Proteome of differentiated human ReN VM neural progenitor cells carrying a control vector (rows 1–423 of 5925)

ReN VM is an immortalized human neural progenitor cell line that can be differentiated into a mixed culture of neurons and glia. Here the cells were transduced with an empty control vector and differentiated for 28 days in neuronal medium. They serve as the baseline for a cell model of Alzheimer's disease that combines familial APP and PSEN1 mutations with progerin, the mutant lamin A that drives premature aging.

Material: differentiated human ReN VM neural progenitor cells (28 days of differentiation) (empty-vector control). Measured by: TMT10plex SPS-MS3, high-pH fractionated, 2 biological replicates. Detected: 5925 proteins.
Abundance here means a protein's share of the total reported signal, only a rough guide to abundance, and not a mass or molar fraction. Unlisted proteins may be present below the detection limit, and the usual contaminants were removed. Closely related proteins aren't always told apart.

VIM (Vimentin): 20000 ppm
GFAP (Glial fibrillary acidic protein): 15000 ppm
HSPA5 (Endoplasmic reticulum chaperone BiP): 12000 ppm
HSP90B1 (Endoplasmin): 11000 ppm
HSP90AA1 (Heat shock protein HSP 90-alpha): 9900 ppm
TUBA1A (Tubulin alpha-1A chain): 9500 ppm
PLEC (Plectin): 6900 ppm
DYNC1H1 (Cytoplasmic dynein 1 heavy chain 1): 6800 ppm
HSPD1 (60 kDa heat shock protein, mitochondrial): 6700 ppm
ENO1 (Alpha-enolase): 6400 ppm
CANX (Calnexin): 6100 ppm
HSPA8 (Heat shock cognate 71 kDa protein): 5700 ppm
TUBB2A (Tubulin beta-2A chain): 5500 ppm
EEF2 (Elongation factor 2): 5200 ppm
NES (Nestin): 5000 ppm
EEF1A1 (Elongation factor 1-alpha 1): 4900 ppm
YWHAE (14-3-3 protein epsilon): 4800 ppm
P4HB (Protein disulfide-isomerase): 4700 ppm
CKB (Creatine kinase B-type): 4600 ppm
PDIA4 (Protein disulfide-isomerase A4): 4600 ppm
ATP5F1A (ATP synthase F(1) complex subunit alpha, mitochondrial): 4300 ppm
PDIA3 (Protein disulfide-isomerase A3): 4200 ppm
FLNA (Filamin-A): 4200 ppm
PRKDC (DNA-dependent protein kinase catalytic subunit): 4100 ppm
GAPDH (Glyceraldehyde-3-phosphate dehydrogenase): 4000 ppm
DPYSL2 (Dihydropyrimidinase-related protein 2): 3900 ppm
PKM (Pyruvate kinase PKM): 3800 ppm
CALR (Calreticulin): 3700 ppm
NCL (Nucleolin): 3600 ppm
TKT (Transketolase): 3500 ppm
HSPA9 (Stress-70 protein, mitochondrial): 3500 ppm
VCP (Transitional endoplasmic reticulum ATPase): 3400 ppm
FASN (Fatty acid synthase): 3400 ppm
CLTC (Clathrin heavy chain 1): 3000 ppm
GLUD1 (Glutamate dehydrogenase 1, mitochondrial): 3000 ppm
HYOU1 (Hypoxia up-regulated protein 1): 2700 ppm
ALDOA (Fructose-bisphosphate aldolase A): 2600 ppm
PRDX2 (Peroxiredoxin-2): 2600 ppm
CFL1 (Cofilin-1): 2600 ppm
SPTAN1 (Spectrin alpha chain, non-erythrocytic 1): 2500 ppm
ATP1A2 (Sodium/potassium-transporting ATPase subunit alpha-2): 2500 ppm
MYH10 (Myosin-10): 2500 ppm
NPM1 (Nucleophosmin): 2400 ppm
TPI1 (Triosephosphate isomerase): 2300 ppm
SPTBN1 (Spectrin beta chain, non-erythrocytic 1): 2300 ppm
PDIA6 (Protein disulfide-isomerase A6): 2300 ppm
GDI1 (Rab GDP dissociation inhibitor alpha): 2300 ppm
TUBB4A (Tubulin beta-4A chain): 2200 ppm
MAP1B (Microtubule-associated protein 1B): 2200 ppm
PGK1 (Phosphoglycerate kinase 1): 2200 ppm
ATP5F1B (ATP synthase F(1) complex subunit beta, mitochondrial): 2100 ppm
MSN (Moesin): 2100 ppm
ANXA6 (Annexin A6): 2000 ppm
UBA1 (Ubiquitin-like modifier-activating enzyme 1): 2000 ppm
PPIB (Peptidyl-prolyl cis-trans isomerase B): 2000 ppm
AARS1 (Alanine--tRNA ligase, cytoplasmic): 1900 ppm
UCHL1 (Ubiquitin carboxyl-terminal hydrolase isozyme L1): 1900 ppm
PHGDH (D-3-phosphoglycerate dehydrogenase): 1900 ppm
RPL11 (Large ribosomal subunit protein uL5): 1800 ppm
GANAB (Neutral alpha-glucosidase AB): 1800 ppm
IDH1 (Isocitrate dehydrogenase [NADP] cytoplasmic): 1800 ppm
XRCC6 (X-ray repair cross-complementing protein 6): 1800 ppm
ABAT (4-aminobutyrate aminotransferase, mitochondrial): 1800 ppm
CCT8 (T-complex protein 1 subunit theta): 1700 ppm
HADHA (Trifunctional enzyme subunit alpha, mitochondrial): 1700 ppm
SERPINH1 (Serpin H1): 1700 ppm
CAND1 (Cullin-associated NEDD8-dissociated protein 1): 1700 ppm
LAP3 (Cytosol aminopeptidase): 1700 ppm
EIF4A1 (Eukaryotic initiation factor 4A-I): 1600 ppm
ACTN4 (Alpha-actinin-4): 1600 ppm
HSPA4 (Heat shock 70 kDa protein 4): 1600 ppm
STIP1 (Stress-induced-phosphoprotein 1): 1600 ppm
ATP2A2 (Sarcoplasmic/endoplasmic reticulum calcium ATPase 2): 1600 ppm
LRPPRC (Leucine-rich PPR motif-containing protein, mitochondrial): 1600 ppm
RPN1 (Dolichyl-diphosphooligosaccharide--protein glycosyltransferase subunit 1): 1600 ppm
MTHFD1 (C-1-tetrahydrofolate synthase, cytoplasmic): 1600 ppm
TLN1 (Talin-1): 1600 ppm
HNRNPK (Heterogeneous nuclear ribonucleoprotein K): 1500 ppm
NME2 (Nucleoside diphosphate kinase B): 1500 ppm
NME1 (Nucleoside diphosphate kinase A): 1500 ppm
TRIM28 (Transcription intermediary factor 1-beta): 1500 ppm
PGD (6-phosphogluconate dehydrogenase, decarboxylating): 1500 ppm
RPS3A (Small ribosomal subunit protein eS1): 1500 ppm
LDHB (L-lactate dehydrogenase B chain): 1500 ppm
HSP90AB1 (Heat shock protein HSP 90-beta): 1500 ppm
TPM4 (Tropomyosin alpha-4 chain): 1500 ppm
VDAC1 (Non-selective voltage-gated ion channel VDAC1): 1400 ppm
CRMP1 (Dihydropyrimidinase-related protein 1): 1400 ppm
MYH9 (Myosin-9): 1400 ppm
RPS3 (Small ribosomal subunit protein uS3): 1400 ppm
ACTC1 (Actin, alpha cardiac muscle 1): 1400 ppm
YWHAZ (14-3-3 protein zeta/delta): 1400 ppm
TUFM (Elongation factor Tu, mitochondrial): 1400 ppm
ALDH6A1 (Methylmalonate-semialdehyde/malonate-semialdehyde dehydrogenase [acylating], mitochondrial): 1400 ppm
FSCN1 (Fascin): 1400 ppm
PSAT1 (Phosphoserine aminotransferase): 1400 ppm
ACAT1 (Acetyl-CoA acetyltransferase, mitochondrial): 1300 ppm
MDH2 (Malate dehydrogenase, mitochondrial): 1300 ppm
HADHB (Trifunctional enzyme subunit beta, mitochondrial): 1300 ppm
XRCC5 (X-ray repair cross-complementing protein 5): 1300 ppm
NPEPPS (Puromycin-sensitive aminopeptidase): 1300 ppm
IPO5 (Importin-5): 1300 ppm
MAP2 (Microtubule-associated protein 2): 1300 ppm
RPS2 (Small ribosomal subunit protein uS5): 1300 ppm
SSB (Lupus La protein): 1300 ppm
IDH2 (Isocitrate dehydrogenase [NADP], mitochondrial): 1300 ppm
PHB1 (Prohibitin 1): 1300 ppm
RHOA (Transforming protein RhoA): 1300 ppm
SLC25A5 (ADP/ATP translocase 2): 1300 ppm
RPLP0 (Large ribosomal subunit protein uL10): 1300 ppm
EPRS1 (Bifunctional glutamate/proline--tRNA ligase): 1300 ppm
CCT3 (T-complex protein 1 subunit gamma): 1300 ppm
DPYSL3 (Dihydropyrimidinase-related protein 3): 1200 ppm
SEPTIN2 (Septin-2): 1200 ppm
HNRNPU (Heterogeneous nuclear ribonucleoprotein U): 1200 ppm
PHB2 (Prohibitin-2): 1200 ppm
RPL6 (Large ribosomal subunit protein eL6): 1200 ppm
CAP1 (Adenylyl cyclase-associated protein 1): 1200 ppm
SHMT2 (Serine hydroxymethyltransferase, mitochondrial): 1200 ppm
TALDO1 (Transaldolase): 1200 ppm
GDI2 (Rab GDP dissociation inhibitor beta): 1200 ppm
SEPTIN7 (Septin-7): 1200 ppm
DHX9 (ATP-dependent RNA helicase A): 1200 ppm
LDHA (L-lactate dehydrogenase A chain): 1200 ppm
HSD17B4 (Peroxisomal multifunctional enzyme type 2): 1200 ppm
HSPE1 (10 kDa heat shock protein, mitochondrial): 1200 ppm
LRP1 (Prolow-density lipoprotein receptor-related protein 1): 1200 ppm
TUBB (Tubulin beta chain): 1200 ppm
CCT5 (T-complex protein 1 subunit epsilon): 1200 ppm
PPP2R1A (Serine/threonine-protein phosphatase 2A 65 kDa regulatory subunit A alpha isoform): 1100 ppm
DARS1 (Aspartate--tRNA ligase, cytoplasmic): 1100 ppm
EEF1G (Elongation factor 1-gamma): 1100 ppm
ANP32A (Acidic leucine-rich nuclear phosphoprotein 32 family member A): 1100 ppm
RPS4X (Small ribosomal subunit protein eS4, X isoform): 1100 ppm
ACO2 (Aconitate hydratase, mitochondrial): 1100 ppm
PARK7 (Parkinson disease protein 7): 1100 ppm
ADH5 (Alcohol dehydrogenase class-3): 1100 ppm
AHCY (Adenosylhomocysteinase): 1100 ppm
C1QBP (Complement component 1 Q subcomponent-binding protein, mitochondrial): 1100 ppm
PRKCSH (Glucosidase 2 subunit beta): 1100 ppm
PEBP1 (Phosphatidylethanolamine-binding protein 1): 1100 ppm
TUBB2B (Tubulin beta-2B chain): 1100 ppm
FABP7 (Fatty acid-binding protein, brain): 1100 ppm
NUDC (Nuclear migration protein nudC): 1100 ppm
PA2G4 (Proliferation-associated protein 2G4): 1100 ppm
CCT7 (T-complex protein 1 subunit eta): 1100 ppm
CCT2 (T-complex protein 1 subunit beta): 1000 ppm
RPL10A (Large ribosomal subunit protein uL1): 1000 ppm
PSAP (Prosaposin): 1000 ppm
YWHAQ (14-3-3 protein theta): 1000 ppm
IMMT (MICOS complex subunit MIC60): 1000 ppm
H2BC12 (Histone H2B type 1-K): 1000 ppm, found in 1 of 2
PYGB (Glycogen phosphorylase, brain form): 990 ppm
ANP32B (Acidic leucine-rich nuclear phosphoprotein 32 family member B): 990 ppm
UGGT1 (UDP-glucose:glycoprotein glucosyltransferase 1): 990 ppm
MDH1 (Malate dehydrogenase, cytoplasmic): 990 ppm
NARS1 (Asparagine--tRNA ligase, cytoplasmic): 990 ppm
ILF3 (Interleukin enhancer-binding factor 3): 990 ppm
RPL7A (Large ribosomal subunit protein eL8): 980 ppm
CSE1L (Exportin-2): 980 ppm
HNRNPM (Heterogeneous nuclear ribonucleoprotein M): 970 ppm
RCN1 (Reticulocalbin-1): 970 ppm
RPS9 (Small ribosomal subunit protein uS4): 950 ppm
CALU (Calumenin): 950 ppm
KTN1 (Kinectin): 940 ppm
RPL8 (Large ribosomal subunit protein uL2): 940 ppm
YWHAG (14-3-3 protein gamma): 940 ppm
HNRNPA2B1 (Heterogeneous nuclear ribonucleoproteins A2/B1): 940 ppm
CNDP2 (Cytosolic non-specific dipeptidase): 930 ppm
RPS6 (Small ribosomal subunit protein eS6): 930 ppm
RPL23A (Large ribosomal subunit protein uL23): 930 ppm
CCT4 (T-complex protein 1 subunit delta): 930 ppm
LGALS1 (Galectin-1): 930 ppm
CAD (Multifunctional protein CAD): 920 ppm
APEX1 (DNA repair nuclease/redox regulator APEX1): 920 ppm
BCAP31 (B-cell receptor-associated protein 31): 920 ppm
TPR (Nucleoprotein TPR): 910 ppm
CS (Citrate synthase, mitochondrial): 900 ppm
ATP5F1C (ATP synthase F(1) complex subunit gamma, mitochondrial): 900 ppm
CKAP4 (Cytoskeleton-associated protein 4): 890 ppm
RTCB (RNA-splicing ligase RtcB homolog): 890 ppm
RO60 (RNA-binding protein RO60): 880 ppm
TCP1 (T-complex protein 1 subunit alpha): 880 ppm
RPS24 (Small ribosomal subunit protein eS24): 880 ppm
EIF3A (Eukaryotic translation initiation factor 3 subunit A): 870 ppm
DDAH1 (N(G),N(G)-dimethylarginine dimethylaminohydrolase 1): 870 ppm
NME2P1 (Putative nucleoside diphosphate kinase): 870 ppm
NASP (Nuclear autoantigenic sperm protein): 860 ppm
PAICS (Bifunctional phosphoribosylaminoimidazole carboxylase/phosphoribosylaminoimidazole succinocarboxamide synthetase): 860 ppm
RPL31 (Large ribosomal subunit protein eL31): 860 ppm
CTNNA1 (Catenin alpha-1): 860 ppm
ALDH7A1 (Alpha-aminoadipic semialdehyde dehydrogenase): 850 ppm
HK1 (Hexokinase-1): 850 ppm
RPL27 (Large ribosomal subunit protein eL27): 850 ppm
RACK1 (Small ribosomal subunit protein RACK1): 850 ppm
RAB7A (Ras-related protein Rab-7a): 840 ppm
RPL4 (Large ribosomal subunit protein uL4): 840 ppm
KPNB1 (Importin subunit beta-1): 840 ppm
GNAI2 (Guanine nucleotide-binding protein G(i) subunit alpha-2): 840 ppm
DPYSL5 (Dihydropyrimidinase-related protein 5): 840 ppm
DBN1 (Drebrin): 840 ppm
KIF5B (Kinesin-1 heavy chain): 840 ppm
COTL1 (Coactosin-like protein): 830 ppm
HSD17B12 (Very-long-chain 3-oxoacyl-CoA reductase): 830 ppm
HMGN2 (Non-histone chromosomal protein HMG-17): 830 ppm
CNP (2',3'-cyclic-nucleotide 3'-phosphodiesterase): 830 ppm
FABP5 (Fatty acid-binding protein 5): 820 ppm
GLG1 (Golgi apparatus protein 1): 820 ppm
PPA1 (Inorganic pyrophosphatase): 820 ppm
VCL (Vinculin): 820 ppm
LARS1 (Leucine--tRNA ligase, cytoplasmic): 820 ppm
RPL18A (Large ribosomal subunit protein eL20): 810 ppm
RPL35 (Large ribosomal subunit protein uL29): 810 ppm
RPL28 (Large ribosomal subunit protein eL28): 800 ppm
DDX39B (Spliceosome RNA helicase DDX39B): 800 ppm
H1-4 (Histone H1.4): 800 ppm
TARS1 (Threonine--tRNA ligase 1, cytoplasmic): 800 ppm
GART (Trifunctional purine biosynthetic protein adenosine-3): 800 ppm
PRDX6 (Peroxiredoxin-6): 790 ppm
DNAJC3 (DnaJ homolog subfamily C member 3): 790 ppm
BASP1 (Brain acid soluble protein 1): 790 ppm
PGM1 (Phosphoglucomutase-1): 790 ppm
STMN1 (Stathmin): 790 ppm
SLC25A3 (Solute carrier family 25 member 3): 790 ppm
RUVBL1 (RuvB-like 1): 780 ppm
RAB11B (Ras-related protein Rab-11B): 780 ppm
VARS1 (Valine--tRNA ligase): 780 ppm
ATP5PB (ATP synthase peripheral stalk subunit b, mitochondrial): 770 ppm
RPS5 (Small ribosomal subunit protein uS7): 750 ppm
SND1 (Staphylococcal nuclease domain-containing protein 1): 750 ppm
UQCRC2 (Cytochrome b-c1 complex subunit 2, mitochondrial): 750 ppm
MACF1 (Microtubule-actin cross-linking factor 1, isoforms 1/2/3/4/5): 750 ppm
RPS16 (Small ribosomal subunit protein uS9): 750 ppm
RPS18 (Small ribosomal subunit protein uS13): 750 ppm
SEPTIN11 (Septin-11): 740 ppm
LTA4H (Leukotriene A-4 hydrolase): 730 ppm
DCTN1 (Dynactin subunit 1): 730 ppm
MTTP (Microsomal triglyceride transfer protein large subunit): 730 ppm
HNRNPD (Heterogeneous nuclear ribonucleoprotein D0): 730 ppm
RAB1B (Ras-related protein Rab-1B): 730 ppm
NNT (NAD(P) transhydrogenase, mitochondrial): 730 ppm
NIPSNAP2 (Protein NipSnap homolog 2): 730 ppm
PFKM (ATP-dependent 6-phosphofructokinase, muscle type): 720 ppm
RPL3 (Large ribosomal subunit protein uL3): 720 ppm
VDAC2 (Non-selective voltage-gated ion channel VDAC2): 720 ppm
VDAC3 (Non-selective voltage-gated ion channel VDAC3): 720 ppm
KHSRP (Far upstream element-binding protein 2): 720 ppm
NACA (Nascent polypeptide-associated complex subunit alpha, muscle-specific form): 720 ppm
SLC3A2 (Amino acid transporter heavy chain SLC3A2): 720 ppm
ATIC (Bifunctional purine biosynthesis protein ATIC): 720 ppm
EIF3C (Eukaryotic translation initiation factor 3 subunit C): 710 ppm
DDX1 (ATP-dependent RNA helicase DDX1): 710 ppm
WARS1 (Tryptophan--tRNA ligase, cytoplasmic): 710 ppm
SAR1A (Small COPII coat GTPase SAR1A): 710 ppm
PSMC4 (26S proteasome regulatory subunit 6B): 710 ppm
AP2B1 (AP-2 complex subunit beta): 700 ppm
CCT6A (T-complex protein 1 subunit zeta): 700 ppm
YARS1 (Tyrosine--tRNA ligase, cytoplasmic): 700 ppm
RPL13 (Large ribosomal subunit protein eL13): 690 ppm
GNAO1 (Guanine nucleotide-binding protein G(o) subunit alpha): 690 ppm
GCN1 (Stalled ribosome sensor GCN1): 690 ppm
COX6C (Cytochrome c oxidase subunit 6C): 690 ppm
RPS20 (Small ribosomal subunit protein uS10): 690 ppm
RUVBL2 (RuvB-like 2): 690 ppm
H1-5 (Histone H1.5): 680 ppm
RPL36A (Large ribosomal subunit protein eL42): 680 ppm
PABPC1 (Polyadenylate-binding protein 1): 680 ppm
TPT1 (Translationally-controlled tumor protein): 670 ppm
P4HA1 (Prolyl 4-hydroxylase subunit alpha-1): 670 ppm
APOE (Apolipoprotein E): 670 ppm
RPL5 (Large ribosomal subunit protein uL18): 670 ppm
GLOD4 (Glyoxalase domain-containing protein 4): 660 ppm
ETFA (Electron transfer flavoprotein subunit alpha, mitochondrial): 660 ppm
PGAM1 (Phosphoglycerate mutase 1): 660 ppm
NCAM1 (Neural cell adhesion molecule 1): 660 ppm
RRBP1 (Ribosome-binding protein 1): 650 ppm
ARPC2 (Actin-related protein 2/3 complex subunit 2): 650 ppm
IARS1 (Isoleucine--tRNA ligase, cytoplasmic): 650 ppm
HMGB1 (High mobility group protein B1): 640 ppm
EZR (Ezrin): 640 ppm
TUBB4B (Tubulin beta-4B chain): 640 ppm
RPS25 (Small ribosomal subunit protein eS25): 640 ppm
RPL19 (Large ribosomal subunit protein eL19): 640 ppm
RPS7 (Small ribosomal subunit protein eS7): 640 ppm
PCBP1 (Poly(rC)-binding protein 1): 640 ppm
XPO1 (Exportin-1): 640 ppm
HDGF (Hepatoma-derived growth factor): 640 ppm
SUMO2 (Small ubiquitin-related modifier 2): 630 ppm
SARS1 (Serine--tRNA ligase, cytoplasmic): 630 ppm
ACLY (ATP-citrate synthase): 630 ppm
REEP5 (Receptor expression-enhancing protein 5): 630 ppm
PSMC3 (26S proteasome regulatory subunit 6A): 620 ppm
WDR1 (WD repeat-containing protein 1): 620 ppm
UBA2 (SUMO-activating enzyme subunit 2): 620 ppm
HSPA1B (Heat shock 70 kDa protein 1B): 620 ppm
GTF2I (General transcription factor II-I): 610 ppm
MARCKS (Myristoylated alanine-rich C-kinase substrate): 610 ppm
GOT2 (Aspartate aminotransferase, mitochondrial): 610 ppm
RPL34 (Large ribosomal subunit protein eL34): 610 ppm
VPS29 (Vacuolar protein sorting-associated protein 29): 610 ppm
FKBP10 (Peptidyl-prolyl cis-trans isomerase FKBP10): 610 ppm
GLO1 (Lactoylglutathione lyase): 610 ppm
NSF (Vesicle-fusing ATPase): 610 ppm
TRAP1 (Heat shock protein 75 kDa, mitochondrial): 610 ppm
SLC25A13 (Electrogenic aspartate/glutamate antiporter SLC25A13, mitochondrial): 600 ppm
CCAR2 (Cell cycle and apoptosis regulator protein 2): 600 ppm
COX7A2 (Cytochrome c oxidase subunit 7A2, mitochondrial): 600 ppm
BSG (Basigin): 600 ppm
HSPH1 (Heat shock protein 105 kDa): 600 ppm
NDUFS1 (NADH-ubiquinone oxidoreductase 75 kDa subunit, mitochondrial): 600 ppm
MGST1 (Microsomal glutathione S-transferase 1): 600 ppm
FKBP4 (Peptidyl-prolyl cis-trans isomerase FKBP4): 600 ppm
HIBCH (3-hydroxyisobutyryl-CoA hydrolase, mitochondrial): 590 ppm
NUMA1 (Nuclear mitotic apparatus protein 1): 590 ppm
RPS8 (Small ribosomal subunit protein eS8): 590 ppm
MT-CO2 (Cytochrome c oxidase subunit 2): 590 ppm
PSMD11 (26S proteasome non-ATPase regulatory subunit 11): 590 ppm
IQGAP1 (Ras GTPase-activating-like protein IQGAP1): 580 ppm
GARS1 (Glycine--tRNA ligase): 580 ppm
RPL18 (Large ribosomal subunit protein eL18): 580 ppm
AHNAK (Neuroblast differentiation-associated protein AHNAK): 580 ppm
RPS11 (Small ribosomal subunit protein uS17): 580 ppm
MAPRE1 (Microtubule-associated protein RP/EB family member 1): 580 ppm
HUWE1 (E3 ubiquitin-protein ligase HUWE1): 580 ppm
GNB1 (Guanine nucleotide-binding protein G(I)/G(S)/G(T) subunit beta-1): 580 ppm
H1-2 (Histone H1.2): 580 ppm
RPL13A (Large ribosomal subunit protein uL13): 580 ppm
RAC1 (Ras-related C3 botulinum toxin substrate 1): 570 ppm
PSMC1 (26S proteasome regulatory subunit 4): 570 ppm
LRPAP1 (Alpha-2-macroglobulin receptor-associated protein): 570 ppm
RPL7 (Large ribosomal subunit protein uL30): 570 ppm
CTNNB1 (Catenin beta-1): 570 ppm
PSMC5 (26S proteasome regulatory subunit 8): 570 ppm
TMED10 (Transmembrane emp24 domain-containing protein 10): 570 ppm
KARS1 (Lysine--tRNA ligase): 560 ppm
RPN2 (Dolichyl-diphosphooligosaccharide--protein glycosyltransferase subunit 2): 560 ppm
RPL17 (Large ribosomal subunit protein uL22): 560 ppm
CDC42 (Cell division control protein 42 homolog): 560 ppm
PC (Pyruvate carboxylase, mitochondrial): 560 ppm
PSMC2 (26S proteasome regulatory subunit 7): 560 ppm
RDX (Radixin): 560 ppm
RPS13 (Small ribosomal subunit protein uS15): 550 ppm
COPB1 (Coatomer subunit beta): 550 ppm
OLA1 (Obg-like ATPase 1): 550 ppm
EIF4G1 (Eukaryotic translation initiation factor 4 gamma 1): 540 ppm
PRMT1 (Protein arginine N-methyltransferase 1): 540 ppm
PRXL2A (Peroxiredoxin-like 2A): 540 ppm
DDB1 (DNA damage-binding protein 1): 540 ppm
ARCN1 (Coatomer subunit delta): 540 ppm
PFN1 (Profilin-1): 540 ppm
YWHAH (14-3-3 protein eta): 540 ppm
NPC2 (NPC intracellular cholesterol transporter 2): 540 ppm
PRDX3 (Thioredoxin-dependent peroxide reductase, mitochondrial): 540 ppm
RARS1 (Arginine--tRNA ligase, cytoplasmic): 530 ppm
HSD17B10 (3-hydroxyacyl-CoA dehydrogenase type-2): 530 ppm
QKI (KH domain-containing RNA-binding protein QKI): 530 ppm
GPI (Glucose-6-phosphate isomerase): 530 ppm
MAT2A (S-adenosylmethionine synthase isoform type-2): 530 ppm
ALDH2 (Aldehyde dehydrogenase, mitochondrial): 530 ppm
DHX15 (ATP-dependent RNA helicase DHX15): 530 ppm
ABCD3 (ATP-binding cassette sub-family D member 3): 530 ppm
CBSL (Cystathionine beta-synthase-like protein): 530 ppm
DBI (Acyl-CoA-binding protein): 530 ppm
ST13 (Hsc70-interacting protein): 520 ppm
ATAD3A (ATPase family AAA domain-containing protein 3A): 520 ppm
PSMD2 (26S proteasome non-ATPase regulatory subunit 2): 520 ppm
ALDH9A1 (4-trimethylaminobutyraldehyde dehydrogenase): 520 ppm
HMGCS1 (Hydroxymethylglutaryl-CoA synthase, cytoplasmic): 520 ppm
RPL35A (Large ribosomal subunit protein eL33): 520 ppm
USP5 (Ubiquitin carboxyl-terminal hydrolase 5): 520 ppm
TMT1A (Thiol S-methyltransferase TMT1A): 520 ppm
CAMK2D (Calcium/calmodulin-dependent protein kinase type II subunit delta): 520 ppm
CKAP5 (Cytoskeleton-associated protein 5): 510 ppm
GSS (Glutathione synthetase): 510 ppm
ITPR2 (Inositol 1,4,5-trisphosphate-gated calcium channel ITPR2): 510 ppm
PRMT5 (Protein arginine N-methyltransferase 5): 510 ppm
TXNDC5 (Thioredoxin domain-containing protein 5): 510 ppm
EPHX1 (Epoxide hydrolase 1): 510 ppm
SFXN1 (Sideroflexin-1): 510 ppm
UQCRB (Cytochrome b-c1 complex subunit 7): 510 ppm
ACTR1A (Alpha-centractin): 510 ppm
EIF5A (Eukaryotic translation initiation factor 5A-1): 500 ppm
U2AF2 (Splicing factor U2AF 65 kDa subunit): 500 ppm
ATP2B1 (Plasma membrane calcium-transporting ATPase 1): 500 ppm
DCLK2 (Serine/threonine-protein kinase DCLK2): 500 ppm
PSMC6 (26S proteasome regulatory subunit 10B): 500 ppm
PDAP1 (28 kDa heat- and acid-stable phosphoprotein): 500 ppm
DDT (D-dopachrome decarboxylase): 500 ppm
YWHAB (14-3-3 protein beta/alpha): 490 ppm
TIMM44 (Mitochondrial import inner membrane translocase subunit TIM44): 490 ppm
SCARB2 (Lysosome membrane protein 2): 490 ppm
ARF3 (ADP-ribosylation factor 3): 490 ppm
PSMD1 (26S proteasome non-ATPase regulatory subunit 1): 490 ppm
COPB2 (Coatomer subunit beta'): 490 ppm
DYNC1I2 (Cytoplasmic dynein 1 intermediate chain 2): 490 ppm
SYNCRIP (Heterogeneous nuclear ribonucleoprotein Q): 490 ppm
SERBP1 (SERPINE1 mRNA-binding protein 1): 490 ppm
ME2 (NAD-dependent malic enzyme, mitochondrial): 490 ppm
SNRNP200 (U5 small nuclear ribonucleoprotein 200 kDa helicase): 490 ppm
FH (Fumarate hydratase, mitochondrial): 490 ppm
LONP1 (Lon protease homolog, mitochondrial): 490 ppm
ARF4 (ADP-ribosylation factor 4): 480 ppm
ALDH5A1 (Succinate-semialdehyde dehydrogenase, mitochondrial): 480 ppm
VAMP2 (Vesicle-associated membrane protein 2): 480 ppm
H4C1 (Histone H4): 480 ppm
DLD (Dihydrolipoyl dehydrogenase, mitochondrial): 480 ppm
RBBP4 (Histone-binding protein RBBP4): 480 ppm
AK2 (Adenylate kinase 2, mitochondrial): 480 ppm
GPM6B (Neuronal membrane glycoprotein M6-b): 480 ppm
PHPT1 (14 kDa phosphohistidine phosphatase): 480 ppm
SUCLG2 (Succinate--CoA ligase [GDP-forming] subunit beta, mitochondrial): 480 ppm
HINT1 (Adenosine 5'-monophosphoramidase HINT1): 470 ppm
MANF (Mesencephalic astrocyte-derived neurotrophic factor): 470 ppm
CAPZB (F-actin-capping protein subunit beta): 470 ppm
COX4I1 (Cytochrome c oxidase subunit 4 isoform 1, mitochondrial): 470 ppm
PSMA1 (Proteasome subunit alpha type-1): 470 ppm
SCRN1 (Secernin-1): 470 ppm
RPL27A (Large ribosomal subunit protein uL15): 470 ppm
COX5A (Cytochrome c oxidase subunit 5A, mitochondrial): 470 ppm
DLST (Dihydrolipoyllysine-residue succinyltransferase component of 2-oxoglutarate dehydrogenase complex, mitochondrial): 470 ppm
ATP5ME (ATP synthase F(0) complex subunit e, mitochondrial): 470 ppm
SSBP1 (Single-stranded DNA-binding protein, mitochondrial): 470 ppm
ATP5PD (ATP synthase peripheral stalk subunit d, mitochondrial): 470 ppm

The most abundant proteins are the intermediate filaments vimentin and GFAP, with nestin also high, which points to a large share of astrocyte-like and progenitor-like cells alongside neurons. The astrocytic sodium/potassium pump ATP1A2 and creatine kinase B also rank high, as do the ER chaperones BiP, endoplasmin and several protein disulfide-isomerases. Neuronal proteins such as DPYSL2 and MAP1B are present but rank lower.